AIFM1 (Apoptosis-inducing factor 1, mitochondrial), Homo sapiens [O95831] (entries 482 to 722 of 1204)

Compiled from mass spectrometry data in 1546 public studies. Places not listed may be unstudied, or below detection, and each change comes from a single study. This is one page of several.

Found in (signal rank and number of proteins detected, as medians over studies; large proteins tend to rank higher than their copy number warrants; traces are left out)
SK-HEP-1 cells [no. 710 of 3600 (1 study)]
COR-L24 cells [no. 1100 of 8500 (1 study)]
Tig120 fibroblasts [no. 700 of 3500 (1 study)]
osteoblasts [no. 1000 of 7100 (1 study)]
duodenum [no. 430 of 1300 (2 studies, 400 to 470)]
vertebra bone marrow [no. 880 of 5400 (1 study)]
hepatic progenitor cells [no. 690 of 3400 (1 study)]
cytotrophoblast progenitor cells [no. 640 of 2900 (1 study)]
placental villi (Homo sapiens with Zika virus) [no. 680 of 3200 (1 study)]
colon organoids [no. 690 of 3300 (3 studies, 390 to 1400)]
H1944 cells [no. 620 of 2700 (1 study)]
Ishikawa cells [no. 880 of 5400 (2 studies, 660 to 1100)]
3D bone model [no. 700 of 3300 (1 study)]
SK-N-BE(2)-C cells [no. 830 of 4700 (1 study)]
patient-derived tumoroids [no. 980 of 6600 (1 study)]
Merkel cell carcinoma xenograft tumor (Homo sapiens with Mus musculus) [no. 1300 of 11000 (1 study)]
PEER cells [no. 710 of 3400 (1 study)]
breast [no. 790 of 4200 (4 studies, 550 to 1500)]
OVCAR-8 cells [no. 940 of 6000 (3 studies, 760 to 990)]
SH-SY5Y cells [no. 1000 of 7300 (14 studies, middle half 960 to 1200)]
C1R cells [no. 580 of 2200 (1 study)]
Hs 766T cells [no. 600 of 2400 (2 studies, 440 to 760)]
LM2 cells [no. 1100 of 7400 (1 study)]
HUVEC [no. 950 of 6000 (7 studies, 590 to 1900)]
brainstem [no. 780 of 4000 (1 study)]
HCT116 cells [no. 880 of 5100 (34 studies, middle half 720 to 930)]
H1792 cells [no. 660 of 2900 (1 study)]
cholangiocytes [no. 1100 of 7500 (1 study)]
amniotic fluid cells [no. 640 of 2700 (1 study)]
iPSC-derived retinal pigment epithelium [no. 1100 of 7600 (1 study)]
fibroblasts [no. 930 of 5700 (6 studies, 520 to 1800)]
A1847 cells [no. 820 of 4400 (1 study)]
pericytes [no. 990 of 6500 (1 study)]
iris [no. 650 of 2800 (1 study)]
nasal mucosa [no. 780 of 4000 (1 study)]
regulatory T cells [no. 690 of 3100 (1 study)]
naive B cells [no. 720 of 3300 (2 studies, 620 to 810)]
143B cells [no. 840 of 4500 (1 study)]
iPSC-derived dopaminergic neurons [no. 1200 of 8800 (1 study)]
SU.86.86 cells [no. 1100 of 7900 (1 study)]
placental villi [no. 710 of 3200 (1 study)]
SK-MEL-2 cells [no. 1000 of 6600 (1 study)]
ABC-1 cells [no. 730 of 3300 (1 study)]
HCC38 cells [no. 390 of 960 (1 study)]
thyroid gland [no. 800 of 4000 (3 studies, 740 to 870)]
conventional CD4+ T cells [no. 690 of 3000 (1 study)]
induced neurons [no. 980 of 5900 (5 studies, 850 to 1600)]
RH36 cells [no. 830 of 4300 (1 study)]
THP-1 cells (Homo sapiens with Mycobacterium marinum) [no. 710 of 3100 (1 study)]
endothelial cells [no. 840 of 4300 (1 study)]
iPSC-derived cortical neurons [no. 950 of 5500 (2 studies, 490 to 1400)]
cancer-associated fibroblasts [no. 1100 of 6700 (2 studies, 990 to 1100)]
jejunal enteroids [no. 1100 of 6700 (1 study)]
bronchial epithelial cells [no. 780 of 3700 (3 studies, 490 to 1400)]
LOUCY cells [no. 780 of 3600 (1 study)]
HSB-2 cells [no. 740 of 3300 (1 study)]
OCI cells [no. 690 of 2900 (1 study)]
synovial membrane [no. 1100 of 7000 (1 study)]
1321N1 cells [no. 1400 of 11000 (1 study)]
hTERT-BJ-5ta fibroblasts [no. 630 of 2300 (1 study)]
P12-ICHIKAWA cells [no. 760 of 3300 (1 study)]
MOLT-16 cells [no. 760 of 3400 (1 study)]
DAOY cells [no. 1000 of 5900 (2 studies, 810 to 1200)]
glioblastoma cells [no. 790 of 3600 (7 studies, 420 to 1700)]
pancreatic cancer cell lines [no. 780 of 3500 (1 study)]
lentoid bodies [no. 1200 of 8700 (1 study)]
medulloblastoma tumor [no. 1200 of 8300 (1 study)]
hESC-derived organoids [no. 1100 of 7200 (1 study)]
HPAF-II cells [no. 700 of 2700 (3 studies, 530 to 780)]
tonsil [no. 950 of 5000 (1 study)]
giant cell tumor of bone cells [no. 1100 of 7000 (1 study)]
exocrine pancreas parenchyma [no. 670 of 2500 (1 study)]
motor cortex [no. 740 of 3000 (1 study)]
SEM cells [no. 1200 of 8100 (1 study)]
bronchoalveolar lavage fluid [no. 910 of 4600 (1 study)]
OV81.2 cells [no. 1100 of 7200 (1 study)]
liver sinusoidal endothelial cells [no. 1100 of 6800 (1 study)]
Caki-1 cells [no. 710 of 2800 (2 studies, 610 to 820)]
RERF-LC-KJ cells [no. 770 of 3300 (1 study)]
temporal cortex [no. 940 of 4800 (2 studies, 790 to 1100)]
KARPAS-45 cells [no. 790 of 3400 (1 study)]
HFFF2 cells [no. 1100 of 6700 (1 study)]
DKFZ-BT40 cells [no. 1000 of 5600 (1 study)]
HSC-6 cells [no. 780 of 3200 (1 study)]
brainstem organoids [no. 750 of 3000 (1 study)]
mammary epithelial and breast cancer cell lines [no. 900 of 4300 (1 study)]
olfactory neuroepithelial cells [no. 740 of 2900 (1 study)]
iPSC-derived neurons [no. 1100 of 6800 (6 studies, 770 to 2000)]
intervertebral disc (Homo sapiens with Mycobacterium tuberculosis) [no. 510 of 1400 (1 study)]
hTERT RPE-1 cells [no. 1200 of 7100 (3 studies, 770 to 2100)]
SCC61 cells [no. 790 of 3300 (1 study)]
SUIT-2 cells [no. 660 of 2300 (2 studies, 640 to 680)]
colorectal adenoma [no. 1000 of 5200 (2 studies, 740 to 1200)]
bone marrow mesenchymal stromal cells [no. 960 of 4800 (2 studies, 930 to 990)]
CuFi-5 cells [no. 840 of 3700 (1 study)]
rectal cancer [no. 880 of 4000 (1 study)]
SK-OV-3 cells [no. 920 of 4400 (4 studies, 700 to 1100)]
lung [no. 790 of 3200 (10 studies, middle half 600 to 1000)]
mesenchymal stem cells [no. 960 of 4800 (4 studies, 620 to 1700)]
HFFF-TERT fibroblasts (Homo sapiens with human cytomegalovirus) [no. 1100 of 5800 (1 study)]
trophoblast stem cells [no. 1000 of 5200 (2 studies, 720 to 1300)]
frontal cortex [no. 870 of 3900 (4 studies, 710 to 1800)]
THP-1 macrophages [no. 880 of 4000 (10 studies, middle half 740 to 940)]
pleura [no. 1000 of 5500 (1 study)]
U1 cells (Homo sapiens with Human immunodeficiency virus 1) [no. 1100 of 6400 (1 study)]
umbilical cord blood [no. 650 of 2200 (1 study)]
high-grade glioma [no. 830 of 3500 (2 studies, 520 to 1100)]
ERα-CALUX cells [no. 970 of 4700 (1 study)]
iPSC-derived midbrain dopaminergic neurons [no. 1200 of 6800 (2 studies, 780 to 1500)]
MUTZ-3 cells [no. 910 of 4200 (1 study)]
hippocampus [no. 910 of 4100 (4 studies, 870 to 2000)]
gingival epithelial cells [no. 480 of 1100 (1 study)]
JJN-3 cells [no. 1300 of 8400 (1 study)]
induced regulatory T cells [no. 840 of 3500 (1 study)]
ALL-SIL cells [no. 820 of 3300 (1 study)]
MDA-MB-436 cells [no. 580 of 1600 (1 study)]
astrocytes [no. 900 of 4000 (3 studies, 740 to 1100)]
IGROV1 cells [no. 1000 of 5200 (1 study)]
CCRF-CEM cells [no. 860 of 3600 (1 study)]
PL45 cells [no. 720 of 2500 (1 study)]
imBMEP-A cells [no. 850 of 3500 (1 study)]
prostate [no. 720 of 2500 (3 studies, 650 to 1800)]
H9 embryonic stem cells [no. 970 of 4600 (1 study)]
limbal epithelial stem cells [no. 920 of 4100 (1 study)]
ACHN cells [no. 850 of 3400 (1 study)]
HFFF-TERT fibroblasts [no. 1200 of 6900 (2 studies)]
air-liquid interface bronchial epithelial cultures (Homo sapiens with Rhinovirus C) [no. 630 of 1900 (1 study)]
UM-UC-3 cells [no. 930 of 4100 (2 studies, 910 to 950)]
pancreatic tumor [no. 1000 of 5100 (4 studies, 950 to 1200)]
HFFF-TERT fibroblasts (Homo sapiens with Vaccinia virus) [no. 1200 of 6900 (2 studies)]
low-grade serous ovarian cancer cells [no. 840 of 3400 (1 study)]
HPNE cells [no. 1000 of 4900 (1 study)]
BLM cells [no. 1300 of 7700 (1 study)]
SeAx cells [no. 860 of 3500 (1 study)]
KGN cells [no. 930 of 4100 (3 studies, 930 to 1700)]
HPB-ALL cells [no. 830 of 3200 (1 study)]
pericytes (Homo sapiens with Severe acute respiratory syndrome coronavirus 2) [no. 1200 of 6500 (1 study)]
NCH82 cells [no. 750 of 2600 (1 study)]
HGEK-16 gingival keratinocytes (Homo sapiens with Aggregatibacter actinomycetemcomitans) [no. 850 of 3300 (1 study)]
Purkinje cells [no. 860 of 3400 (1 study)]
alveolar type 2 epithelial cells [no. 760 of 2600 (1 study)]
HFF-1 cells [no. 1000 of 4700 (4 studies, 810 to 2100)]
MDA-MB-231 cells [no. 980 of 4300 (38 studies, middle half 750 to 1200)]
keratinocytes [no. 950 of 4100 (6 studies, 420 to 1300)]
activated CD4+ T cells [no. 880 of 3400 (1 study)]
BPH1 cells [no. 590 of 1600 (1 study)]
pericytes (Homo sapiens with Human immunodeficiency virus 1 with Severe acute respiratory syndrome coronavirus 2) [no. 1200 of 6500 (1 study)]
N/TERT keratinocytes [no. 1000 of 4700 (1 study)]
low-density neutrophils [no. 850 of 3200 (1 study)]
dermal lymphatic endothelial cells [no. 1000 of 4600 (1 study)]
paraganglioma [no. 880 of 3500 (1 study)]
skull [no. 980 of 4200 (2 studies, 440 to 1500)]
olfactory mucosa [no. 880 of 3300 (1 study)]
bone marrow leukemic blasts [no. 710 of 2200 (1 study)]
hCMEC/D3 cells [no. 1100 of 5500 (2 studies, 980 to 1300)]
organotypic epidermis [no. 1200 of 6700 (1 study)]
HFE145 cells [no. 740 of 2400 (1 study)]
glomeruli [no. 610 of 1600 (3 studies, 450 to 980)]
RD cells (Homo sapiens with Enterovirus A71) [no. 780 of 2600 (1 study)]
MFM223 and MDA-MB-231 cells [no. 1300 of 6900 (1 study)]
bone marrow stromal cells [no. 820 of 2800 (2 studies, 670 to 960)]
dermal fibroblasts [no. 1100 of 5300 (10 studies, middle half 970 to 1300)]
oral squamous cell carcinoma [no. 1000 of 4600 (1 study)]
SUP-T1 cells [no. 800 of 2700 (2 studies, 730 to 880)]
HEK293T cells (Homo sapiens with Human immunodeficiency virus 2) [no. 440 of 820 (1 study)]
breast cell lines [no. 760 of 2300 (1 study)]
podocytes [no. 810 of 2700 (2 studies, 480 to 1100)]
WM-266-4 cells [no. 780 of 2500 (1 study)]
bone marrow mesenchymal stem cells [no. 1200 of 5500 (2 studies, 1100 to 1300)]
WPMY-1 cells [no. 880 of 3100 (1 study)]
H226 cells [no. 890 of 3100 (1 study)]
gastric tumor tissue [no. 610 of 1500 (1 study)]
pluripotent stem cell-derived neurons [no. 1000 of 4100 (1 study)]
MRC-5 cells [no. 1100 of 4700 (2 studies, 1000 to 1200)]
HBEC3-KT cells [no. 1100 of 4600 (1 study)]
entorhinal cortex [no. 1100 of 4800 (1 study)]
aortic smooth muscle cells [no. 1200 of 5300 (1 study)]
VM-Cub-1 cells [no. 790 of 2400 (1 study)]
BxPC-3 cells [no. 940 of 3300 (3 studies, 930 to 950)]
myotubes [no. 810 of 2500 (3 studies, 320 to 1600)]
Capan-2 cells [no. 800 of 2400 (3 studies, 750 to 1100)]
H292 cells [no. 660 of 1700 (1 study)]
trophectoderm stem cells [no. 900 of 3000 (1 study)]
B-ALL cells [no. 700 of 1800 (1 study)]
cardiac fibroblasts [no. 920 of 3200 (2 studies, 830 to 1000)]
ECRF24 cells [no. 950 of 3300 (1 study)]
thyroid [no. 750 of 2000 (2 studies, 530 to 960)]
DU145 cells [no. 1300 of 6200 (2 studies, 1200 to 1400)]
Caki-2 cells [no. 950 of 3300 (1 study)]
monocytes [no. 890 of 2900 (4 studies, 550 to 1000)]
oral squamous cell carcinoma tissue [no. 680 of 1700 (1 study)]
ARPE-19 cells [no. 1300 of 6600 (2 studies, 900 to 1800)]
blood platelets [no. 840 of 2600 (4 studies, 560 to 1100)]
platelets [no. 960 of 3300 (6 studies, 640 to 2200)]
head and neck squamous cell carcinoma tumor [no. 1600 of 9200 (1 study)]
MRC-5 cells (Homo sapiens with Simian adenovirus Y25 with Severe acute respiratory syndrome coronavirus 2) [no. 1300 of 5900 (1 study)]
LPS141 cells [no. 1400 of 6600 (1 study)]
ileal surface epithelium [no. 540 of 1100 (1 study)]
endothelial colony forming cells [no. 1500 of 8300 (1 study)]
substantia nigra [no. 950 of 3200 (4 studies, 550 to 1300)]
olfactory bulb [no. 930 of 3000 (2 studies, 900 to 960)]
melanoma [no. 1500 of 7300 (3 studies, 620 to 3200)]
neurons [no. 1300 of 5800 (1 study)]
fibroblastic foci [no. 880 of 2700 (1 study)]
epidermal keratinocytes [no. 990 of 3400 (2 studies, 550 to 1400)]
coronary artery smooth muscle cells [no. 1000 of 3600 (2 studies, 860 to 1200)]
glomerulus [no. 740 of 1800 (5 studies, 110 to 770)]
skin [no. 1000 of 3400 (10 studies, middle half 900 to 1400)]
dorsolateral prefrontal cortex [no. 920 of 2800 (1 study)]
HaCaT cells (Homo sapiens with Human alphaherpesvirus 1) [no. 1300 of 5800 (1 study)]
HSMM-C3 cells [no. 1100 of 4100 (1 study)]
mitral valve [no. 950 of 3000 (1 study)]
HEK293T cells (Homo sapiens with Human immunodeficiency virus 1) [no. 520 of 890 (1 study)]
thrombus [no. 620 of 1200 (1 study)]
foreskin fibroblasts [no. 970 of 3000 (3 studies, 900 to 1400)]
cerebellar cortex [no. 680 of 1500 (1 study)]
glioblastoma tumor [no. 1000 of 3100 (1 study)]
umbilical vein endothelial cells [no. 1300 of 5400 (5 studies, 600 to 1400)]
bone marrow reticulocytes [no. 740 of 1700 (1 study)]
iPSC-derived neural stem cells [no. 690 of 1500 (1 study)]
HCT-15 cells [no. 1400 of 5900 (2 studies, 980 to 1800)]
sonicate fluid [no. 940 of 2700 (1 study)]
HPDE cells [no. 910 of 2500 (1 study)]
BJ fibroblasts [no. 900 of 2500 (1 study)]
differentiated neurons [no. 1000 of 3200 (1 study)]
HFE cells [no. 740 of 1700 (1 study)]
coronary artery endothelial cells [no. 1100 of 3900 (4 studies, 770 to 1400)]
thymus [no. 1000 of 3100 (1 study)]
small airway [no. 940 of 2600 (1 study)]
pancreatic ductal adenocarcinoma xenograft (Homo sapiens with Mus musculus) [no. 960 of 2800 (1 study)]
CA1 region of hippocampus [no. 1300 of 5300 (1 study)]
LX-2 cells [no. 1600 of 7300 (2 studies, 970 to 2200)]
blood outgrowth endothelial cells [no. 1700 of 8300 (1 study)]
HGEK-16 gingival keratinocytes [no. 1000 of 3100 (1 study)]
brain microvascular endothelial cells [no. 1300 of 4900 (5 studies, 1000 to 1600)]
iPSC-derived neural stem cells (Homo sapiens with Zika virus) [no. 710 of 1500 (1 study)]
epithelium overlying fibroblastic foci [no. 920 of 2500 (1 study)]
HGEK-16 gingival keratinocytes (Homo sapiens with Aggregatibacter aphrophilus with Aggregatibacter actinomycetemcomitans) [no. 1100 of 3300 (1 study)]
iPSC-derived neural stem cells (Homo sapiens with Dengue virus) [no. 720 of 1500 (1 study)]
iPSC-derived skeletal muscle cells [no. 640 of 1200 (1 study)]
chorionic villi [no. 630 of 1100 (2 studies, 380 to 880)]